== Ptpn9 (Tyrosine-protein phosphatase non-receptor type 9) in Rattus norvegicus ==

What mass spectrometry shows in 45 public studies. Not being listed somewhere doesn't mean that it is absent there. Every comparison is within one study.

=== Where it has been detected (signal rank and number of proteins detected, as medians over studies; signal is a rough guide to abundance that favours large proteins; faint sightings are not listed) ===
cultured neuronal cells — no. 1200 of 6300 (1 study)
oligodendrocyte precursor cells — no. 930 of 3400 (1 study)
Sertoli cells — no. 1200 of 4400 (1 study)
neurointermediate lobe of pituitary — no. 1700 of 7400 (2 studies, 1600 to 1800)
R28 cells — no. 1400 of 4200 (1 study)
nucleus accumbens — no. 1700 of 5900 (2 studies, 1600 to 1700)
spinal cord — no. 1800 of 5500 (4 studies, 290 to 3700)
PC12 cells — no. 1300 of 2700 (2 studies, 800 to 1700)
spermatids — no. 1600 of 4200 (1 study)
bone marrow mesenchymal stromal cells — no. 2100 of 7300 (1 study)
frontal cortex — no. 2100 of 5800 (2 studies, 1900 to 2200)
spermatocytes — no. 1800 of 4300 (1 study)
glomerulus — no. 2300 of 6200 (1 study)
lateral septum — no. 1900 of 3800 (1 study)
medial amygdala — no. 2100 of 4500 (1 study)
ovary — no. 1500 of 2400 (1 study)
cardiomyocyte-neuron co-culture — no. 1600 of 2500 (1 study)
NR8383 cells — no. 2700 of 6000 (1 study)
hippocampus — no. 2700 of 5600 (5 studies, 1900 to 2900)
cardiac fibroblasts — no. 1900 of 2800 (1 study)
heart — no. 3000 of 6700 (1 study)
medial prefrontal cortex — no. 2500 of 4500 (1 study)
prostate — no. 2400 of 3900 (1 study)
brain — no. 3000 of 6100 (2 studies, 2600 to 3500)
cerebral cortex — no. 2700 of 3900 (1 study)
primitive heart tube — no. 3600 of 7100 (1 study)
liver — no. 3200 of 5200 (2 studies, 1500 to 4800)
cortical neurons — no. 3100 of 4700 (1 study)
kidney tubules — no. 3600 of 5900 (1 study)
heart primordium — no. 4000 of 7200 (1 study)
cerebellar white matter — no. 3300 of 4900 (1 study)
left atrium — no. 3700 of 5600 (1 study)
right atrium — no. 3700 of 5700 (1 study)
kidney — no. 4300 of 7600 (2 studies, 4100 to 4600)
INS-1E cells — no. 5100 of 10000 (1 study)

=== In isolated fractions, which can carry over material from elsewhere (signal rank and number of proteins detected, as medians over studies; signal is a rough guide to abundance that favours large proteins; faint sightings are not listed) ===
brain, synaptic vesicles — no. 140 of 2300 (2 studies, 99 to 180)
cultured neurons, membranes — no. 400 of 2300 (1 study)

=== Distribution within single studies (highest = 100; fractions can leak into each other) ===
fractions of INS-1E cells: membranes 100, whole 60, cytoplasm 30, nucleus 20

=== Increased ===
neonatal rat ventricular myocytes in culture | Tbx18 transduction vs GFP transduction | 1.5x (n=5)
rat PC12 cells (total cell lysate) | ATG5 knockout vs wild type | 1.8x (n=3)

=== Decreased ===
angiotumoroids of primary rat breast tumor cells co-cultured with adipose-derived microvascular fragments in low-attachment culture vs spheroids of primary rat breast tumor cells grown in low-attachment culture | angiotumoroid (tumor cells plus microvascular fragments) vs tumor cell spheroid | 1.8x (n=4)

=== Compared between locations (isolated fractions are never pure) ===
Rattus norvegicus brain | synaptic vesicle fraction vs synaptosome fraction | 26x higher (n=3)
Rattus norvegicus INS-1E cells | cytoplasm vs total lysate | 2.6x lower (n=3)
Rattus norvegicus INS-1E cells | nucleus vs total lysate | 3.1x lower (n=3)
Rattus norvegicus | tubules vs glomeruli, after ex vivo perifusion | 3.4x lower (n=3)
heart tissue of rats | right atrium vs right ventricle | 2.7x higher (n=3)